== Phosphorylation sites in mouse liver before and 48 h after partial hepatectomy ==

Partial hepatectomy removes about two thirds of a mouse liver, and the remaining hepatocytes, normally quiescent, re-enter the cell cycle to restore liver mass, with DNA synthesis peaking around one to two days later. Here, phosphopeptides were enriched from liver of mice taken before surgery and 48 h after it. The comparison shows which phosphorylation sites shift as the regenerating liver moves through the cell cycle. The study this comes from concerns PC4, a transcriptional cofactor proposed to also bind RNA and control cyclin D1 and centromere protein levels.

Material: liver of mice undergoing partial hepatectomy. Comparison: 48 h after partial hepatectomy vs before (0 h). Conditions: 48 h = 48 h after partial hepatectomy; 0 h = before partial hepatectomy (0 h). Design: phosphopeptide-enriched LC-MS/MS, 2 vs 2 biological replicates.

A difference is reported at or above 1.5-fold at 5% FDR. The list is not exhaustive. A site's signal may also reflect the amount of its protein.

Of 8645 phosphorylation sites compared, 18 were higher and 4 lower in “48 h” than in “0 h”.

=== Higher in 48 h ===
gene name	residue	accession	name	fold change	consistent replicates
H1-4	T18	P43274	Histone H1.4	98-fold	2/2
Rrm2	S20	P11157	Ribonucleoside-diphosphate reductase subunit M2	96-fold	2/2
Lig1	S51	P37913	DNA ligase 1	64-fold	2/2
Top2a	S1388	Q01320	DNA topoisomerase 2-alpha	58-fold	2/2
Dnmt1	S717	P13864	DNA (cytosine-5)-methyltransferase 1	57-fold	2/2
Mcm2	S27	P97310	DNA replication licensing factor MCM2	47-fold	2/2
H1-5	S18	P43276	Histone H1.5	42-fold	2/2
Ociad1	S108	Q9CRD0	OCIA domain-containing protein 1	31-fold	2/2
Mcm2	S140	P97310	DNA replication licensing factor MCM2	28-fold	2/2
Mcm3	S672	P25206	DNA replication licensing factor MCM3	26-fold	2/2
Mcm2	S41	P97310	DNA replication licensing factor MCM2	24-fold	2/2
Srrm2	S1630	Q8BTI8	Serine/arginine repetitive matrix protein 2	22-fold	2/2
Mcm2	S139	P97310	DNA replication licensing factor MCM2	22-fold	2/2
Mcm4	T19	P49717	DNA replication licensing factor MCM4	20-fold	2/2
Eif2ak2	S163	Q03963	Interferon-induced, double-stranded RNA-activated protein kinase	19-fold	2/2
Lig1	T77	P37913	DNA ligase 1	19-fold	2/2
Pgrmc2	S98	Q80UU9	Membrane-associated progesterone receptor component 2	16-fold	2/2
Stmn1	S63	P54227	Stathmin	15-fold	2/2

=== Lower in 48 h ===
symbol	site	accession	protein	fold change	consistent replicates
Oxsr1	S324	Q6P9R2	Serine/threonine-protein kinase OSR1	39-fold	2/2
Lpin1	S285	Q91ZP3	Phosphatidate phosphatase LPIN1	23-fold	2/2
Tjp3	S111	Q9QXY1	Tight junction protein ZO-3	18-fold	2/2
Stim1	S512	P70302	Stromal interaction molecule 1	15-fold	2/2

The sites that rise most belong to the DNA replication machinery: several MCM2 sites, MCM3, MCM4, ribonucleotide reductase subunit RRM2, DNA ligase 1, topoisomerase 2-alpha and DNMT1, together with histone H1.4 and H1.5 at sites typically phosphorylated by cyclin-dependent kinases. This fits hepatocytes entering S phase. Many of these proteins are themselves induced during regeneration, so part of each rise may reflect more protein rather than a higher fraction phosphorylated.